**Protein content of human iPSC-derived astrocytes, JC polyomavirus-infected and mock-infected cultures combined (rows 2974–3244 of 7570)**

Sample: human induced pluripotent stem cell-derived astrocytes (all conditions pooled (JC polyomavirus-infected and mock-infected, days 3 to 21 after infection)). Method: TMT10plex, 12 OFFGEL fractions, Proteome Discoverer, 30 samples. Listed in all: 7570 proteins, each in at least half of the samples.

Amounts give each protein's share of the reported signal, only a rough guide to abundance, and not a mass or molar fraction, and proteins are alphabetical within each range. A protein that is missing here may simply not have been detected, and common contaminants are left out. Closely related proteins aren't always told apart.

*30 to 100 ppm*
Gene name,Description
A0A087WV05,c-Myc-binding protein
AACS,Acetoacetyl-CoA synthetase
AAK1,AP2-associated protein kinase 1
ABCB6,ATP-binding cassette sub-family B member 6
ABCC1,Multidrug resistance-associated protein 1
ABRAXAS2,BRISC complex subunit Abraxas 2
ACAP2,"Arf-GAP with coiled-coil, ANK repeat and PH domain-containing protein 2"
ACBD5,Acyl-CoA-binding domain-containing protein 5
ACSF2,"Medium-chain acyl-CoA ligase ACSF2, mitochondrial"
ACSL4,Long-chain-fatty-acid--CoA ligase 4
ADAMTS16,A disintegrin and metalloproteinase with thrombospondin motifs 16
ADAMTSL1,ADAMTS-like protein 1
AGPAT3,1-acyl-sn-glycerol-3-phosphate acyltransferase gamma
AGPAT4,1-acyl-sn-glycerol-3-phosphate acyltransferase delta
ANK3,Ankyrin-3
ANKMY2,Ankyrin repeat and MYND domain-containing protein 2
ANKS1A,Ankyrin repeat and SAM domain-containing protein 1A
AP3S1,AP-3 complex subunit sigma-1
APOE,Apolipoprotein E
APPL1,DCC-interacting protein 13-alpha
ARMC6,Armadillo repeat-containing protein 6
ARVCF,Armadillo repeat protein deleted in velo-cardio-facial syndrome
ATP6AP1,V-type proton ATPase subunit S1
ATP6V1G1,V-type proton ATPase subunit G 1
ATRN,Attractin
AVEN,Cell death regulator Aven
B4DLN1,"cDNA FLJ60124, highly similar to Mitochondrial dicarboxylate carrier"
BBOX1,Gamma-butyrobetaine dioxygenase
BOD1L1,Biorientation of chromosomes in cell division protein 1-like 1
BOP1,Ribosome biogenesis protein BOP1
BRD3,Bromodomain-containing protein 3
BRK1,Protein BRICK1
C19orf70,MICOS complex subunit MIC13
CCDC53,Coiled-coil domain-containing protein 53
CCDC58,Coiled-coil domain-containing protein 58
CCDC9,Coiled-coil domain-containing protein 9
CCNB1,G2/mitotic-specific cyclin-B1
CD2BP2,CD2 antigen cytoplasmic tail-binding protein 2
CDC27,Cell division cycle protein 27 homolog
CDC42EP1,Cdc42 effector protein 1
CDK17,Cyclin-dependent kinase 17
CDK5,Cyclin-dependent kinase 5
CELSR1,Cadherin EGF LAG seven-pass G-type receptor 1
CHD2,Chromodomain-helicase-DNA-binding protein 2
CHID1,Chitinase domain-containing protein 1
CHLSN,Protein cholesin
CHMP2B,Charged multivesicular body protein 2b
CHMP6,Charged multivesicular body protein 6
CHN1,N-chimaerin
CIAO2B,Cytosolic iron-sulfur assembly component 2B
CLCN7,H(+)/Cl(-) exchange transporter 7
CNBP,CCHC-type zinc finger nucleic acid binding protein
CNPY4,Protein canopy homolog 4
COG1,Conserved oligomeric Golgi complex subunit 1
COL14A1,Collagen alpha-1(XIV) chain
COMMD4,COMM domain-containing protein 4
CRNKL1,Crooked neck-like protein 1
CROCC,Rootletin
CTCF,Transcriptional repressor CTCF
CUTA,Protein CutA
CYP1B1,Cytochrome P450 1B1
DAAM1,Disheveled-associated activator of morphogenesis 1
DAD1,Dolichyl-diphosphooligosaccharide--protein glycosyltransferase subunit DAD1
DCXR,L-xylulose reductase
DIP2A,Disco-interacting protein 2 homolog A
DIPK2A,Divergent protein kinase domain 2A
DMD,Dystrophin
DMXL1,DmX-like protein 1
DNAJC19,Mitochondrial import inner membrane translocase subunit TIM14
DNAJC2,DnaJ homolog subfamily C member 2
DNPEP,Aspartyl aminopeptidase
DNTTIP2,Deoxynucleotidyltransferase terminal-interacting protein 2
DPP9,Dipeptidyl peptidase 9
DTNA,Dystrobrevin alpha
DYNC2H1,Cytoplasmic dynein 2 heavy chain 1
E9PSI1,Transmembrane 9 superfamily member
EBNA1BP2,Probable rRNA-processing protein EBP2
EDC3,Enhancer of mRNA-decapping protein 3
EHMT1,Histone-lysine N-methyltransferase EHMT1
EI24,Etoposide-induced protein 2.4 homolog
EIF2D,Eukaryotic translation initiation factor 2D
EMC7,Endoplasmic reticulum membrane protein complex subunit 7
ENOPH1,Enolase-phosphatase E1
ENY2,Transcription and mRNA export factor ENY2
EPB41L5,Band 4.1-like protein 5
EPHB2,Receptor protein-tyrosine kinase
ERGIC3,Endoplasmic reticulum-Golgi intermediate compartment protein 3
EXOSC2,Exosome complex component RRP4
F11R,Junctional adhesion molecule A
F5H5P2,2-oxoisovalerate dehydrogenase subunit alpha
FAHD1,"Oxaloacetate tautomerase FAHD1, mitochondrial"
FCHO2,F-BAR domain only protein 2
FKBP7,Peptidyl-prolyl cis-trans isomerase FKBP7
FSD1,Fibronectin type III and SPRY domain-containing protein 1
FYTTD1,UAP56-interacting factor
GAK,Cyclin-G-associated kinase
GATD1,Glutamine amidotransferase-like class 1 domain-containing protein 1
GBP6,Guanylate-binding protein 6
GEMIN4,Gem-associated protein 4
GNG2,Guanine nucleotide-binding protein G(I)/G(S)/G(O) subunit gamma-2
GOSR2,Golgi SNAP receptor complex member 2
GRN,Progranulin
GULP1,PTB domain-containing engulfment adapter protein 1
H1-0,Histone H1.0
H2AZ2,Histone H2A.V
HDHD2,Haloacid dehalogenase-like hydrolase domain-containing protein 2
HMGA1,High mobility group protein HMG-I/HMG-Y
HSD17B11,Estradiol 17-beta-dehydrogenase 11
HSPA14,Heat shock 70 kDa protein 14
HSPBP1,Hsp70-binding protein 1
ICAM1,Intercellular adhesion molecule 1
IFIT1,Antiviral innate immune response effector IFIT1
INTS3,Integrator complex subunit 3
IPO8,Importin-8
IQSEC1,IQ motif and SEC7 domain-containing protein 1
JAG1,Protein jagged-1
KIAA0319L,Dyslexia-associated protein KIAA0319-like protein
LAMTOR1,Ragulator complex protein LAMTOR1
LARP4,La-related protein 4
LCLAT1,Lysocardiolipin acyltransferase 1
LMAN2L,VIP36-like protein
LSM12,Protein LSM12
MAN1A2,"Mannosyl-oligosaccharide 1,2-alpha-mannosidase IB"
MAP2K3,Dual specificity mitogen-activated protein kinase kinase 3
MAP6,Microtubule-associated protein 6
MARK2,Serine/threonine-protein kinase MARK2
MBOAT7,Membrane-bound acylglycerophosphatidylinositol O-acyltransferase MBOAT7
MCMBP,Mini-chromosome maintenance complex-binding protein
MECR,"Enoyl-[acyl-carrier-protein] reductase, mitochondrial"
MORF4L1,Mortality factor 4-like protein 1
MPDU1,Mannose-P-dolichol utilization defect 1 protein
MPZL1,Myelin protein zero-like protein 1
MRPL19,Large ribosomal subunit protein bL19m
MRPL2,Large ribosomal subunit protein uL2m
MRPL20,Large ribosomal subunit protein bL20m
MRPL21,Large ribosomal subunit protein bL21m
MRPL28,Large ribosomal subunit protein bL28m
MRPL43,"39S ribosomal protein L43, mitochondrial"
MRPL48,Large ribosomal subunit protein mL48
MRPL9,Large ribosomal subunit protein bL9m
MRPS15,Small ribosomal subunit protein uS15m
MRPS23,Small ribosomal subunit protein mS23
MRPS7,Small ribosomal subunit protein uS7m
MTX2,Metaxin-2
NAA35,"N-alpha-acetyltransferase 35, NatC auxiliary subunit"
NACAD,NAC-alpha domain-containing protein 1
NAGLU,Alpha-N-acetylglucosaminidase
NCK1,SH2/SH3 adapter protein NCK1
NCOA5,Nuclear receptor coactivator 5
NCOR1,Nuclear receptor corepressor 1
NCOR2,Nuclear receptor corepressor 2
NDUFA12,NADH dehydrogenase [ubiquinone] 1 alpha subcomplex subunit 12
NDUFAF2,NADH dehydrogenase [ubiquinone] 1 alpha subcomplex assembly factor 2
NDUFB6,Complex I-B17
NEDD4,E3 ubiquitin-protein ligase NEDD4
NKRF,NF-kappa-B-repressing factor
NME4,Nucleoside diphosphate kinase
NOL11,Nucleolar protein 11
NOL6,Nucleolar protein 6
NOSIP,Nitric oxide synthase-interacting protein
NQO2,Ribosyldihydronicotinamide dehydrogenase [quinone]
NUP58,Nucleoporin p58/p45
P3H4,Endoplasmic reticulum protein SC65
PAF1,RNA polymerase II-associated factor 1 homolog
PAIP2,Polyadenylate-binding protein-interacting protein 2
PCCA,"Propionyl-CoA carboxylase alpha chain, mitochondrial"
PCYOX1L,Prenylcysteine oxidase 1-like
PDHX,"Pyruvate dehydrogenase protein X component, mitochondrial"
PEAK1,Inactive tyrosine-protein kinase PEAK1
PELP1,"Proline-, glutamic acid- and leucine-rich protein 1"
PGAM5,"Serine/threonine-protein phosphatase PGAM5, mitochondrial"
PGGT1B,Geranylgeranyl transferase type-1 subunit beta
PI4K2A,Phosphatidylinositol 4-kinase type 2-alpha
PIR,Pirin
PITHD1,PITH domain-containing protein 1
PLEKHA7,Pleckstrin homology domain-containing family A member 7
PNPLA6,Patatin-like phospholipase domain-containing protein 6
POLR1C,DNA-directed RNA polymerases I and III subunit RPAC1
POP1,Ribonucleases P/MRP protein subunit POP1
POU3F3,"POU domain, class 3, transcription factor 3"
PPIE,Peptidyl-prolyl cis-trans isomerase E
PPIL3,Peptidyl-prolyl cis-trans isomerase-like 3
PPIP5K2,Inositol hexakisphosphate and diphosphoinositol-pentakisphosphate kinase 2
PRPS1,Ribose-phosphate pyrophosphokinase 1
PRRC2A,Protein PRRC2A
PRRC2B,Protein PRRC2B
RAB6B,Ras-related protein Rab-6B
RABGGTA,Geranylgeranyl transferase type-2 subunit alpha
RAD21,Double-strand-break repair protein rad21 homolog
RALB,Ras-related protein Ral-B
RASA3,Ras GTPase-activating protein 3
RB1CC1,RB1-inducible coiled-coil protein 1
RBBP9,Serine hydrolase RBBP9
RCC1,Regulator of chromosome condensation
RHOG,Rho-related GTP-binding protein RhoG
RING1,E3 ubiquitin-protein ligase RING1
RMDN3,Regulator of microtubule dynamics protein 3
RRAS2,Ras-related protein R-Ras2
RRP9,U3 small nucleolar RNA-interacting protein 2
SAMD4B,Protein Smaug homolog 2
SAP30BP,SAP30-binding protein
SAR1A,Small COPII coat GTPase SAR1A
SARS2,Seryl-tRNA synthetase
SBF1,Myotubularin-related protein 5
SCAF11,Protein SCAF11
SCAMP2,Secretory carrier-associated membrane protein 2
SCO1,"Protein SCO1 homolog, mitochondrial"
SCRN3,Secernin-3
SERINC5,Serine incorporator 5
SF3B6,Splicing factor 3B subunit 6
SLAIN2,SLAIN motif-containing protein 2
SLC25A4,ADP/ATP translocase 1
SLC30A7,Zinc transporter 7
SLC5A3,Sodium/myo-inositol cotransporter
SLFN11,Schlafen family member 11
SNRPG,Small nuclear ribonucleoprotein G
SNX15,Sorting nexin-15
SNX17,Sorting nexin-17
SNX4,Sorting nexin-4
SPG11,Spatacsin
SRSF4,Serine/arginine-rich splicing factor 4
SSFA2,Protein ITPRID2
STAM2,Signal transducing adapter molecule 2
SUN2,SUN domain-containing protein 2
TACC3,Transforming acidic coiled-coil-containing protein 3
TBC1D10B,TBC1 domain family member 10B
TBC1D17,TBC1 domain family member 17
TBCC,Tubulin-specific chaperone C
TCAF1,TRPM8 channel-associated factor 1
TCF25,Ribosome quality control complex subunit TCF25
TFCP2,Alpha-globin transcription factor CP2
THOC1,THO complex subunit 1
TMED5,Transmembrane emp24 domain-containing protein 5
TMEM106B,Transmembrane protein 106B
TMEM231,Transmembrane protein 231
TOMM20,Mitochondrial import receptor subunit TOM20 homolog
TOMM5,Mitochondrial import receptor subunit TOM5 homolog
TOX4,TOX high mobility group box family member 4
TPPP,Tubulin polymerization-promoting protein
TPST2,Protein-tyrosine sulfotransferase 2
TRAM2,Translocating chain-associated membrane protein 2
TRIM33,E3 ubiquitin-protein ligase TRIM33
TRIM9,E3 ubiquitin-protein ligase TRIM9
TRIP13,Pachytene checkpoint protein 2 homolog
TRIP4,Activating signal cointegrator 1
TRIP6,Thyroid receptor-interacting protein 6
TUBB4A,Tubulin beta-4A chain
TYMS,Thymidylate synthase
UBE2G1,Ubiquitin-conjugating enzyme E2 G1
UBR1,E3 ubiquitin-protein ligase UBR1
UBXN4,UBX domain-containing protein 4
UBXN7,UBX domain-containing protein 7
UCHL5,Ubiquitin carboxyl-terminal hydrolase isozyme L5
UFM1,Ubiquitin-fold modifier 1
UGGT2,UDP-glucose:glycoprotein glucosyltransferase 2
UHRF1,E3 ubiquitin-protein ligase UHRF1
USE1,USE1-like protein
USP4,Ubiquitin carboxyl-terminal hydrolase 4
USP48,Ubiquitin carboxyl-terminal hydrolase 48
VCAN,Versican core protein
VPS36,Vacuolar protein-sorting-associated protein 36
VPS39,Vam6/Vps39-like protein
VPS41,Vacuolar protein sorting-associated protein 41 homolog
VTI1B,Vesicle transport through interaction with t-SNAREs homolog 1B
WDR33,pre-mRNA 3' end processing protein WDR33
WDR43,WD repeat-containing protein 43
WIPI2,WD repeat domain phosphoinositide-interacting protein 2
WNT5A,Protein Wnt-5a
YME1L1,ATP-dependent zinc metalloprotease YME1L1
YTHDF1,YTH domain-containing family protein 1
ZMYM4,Zinc finger MYM-type protein 4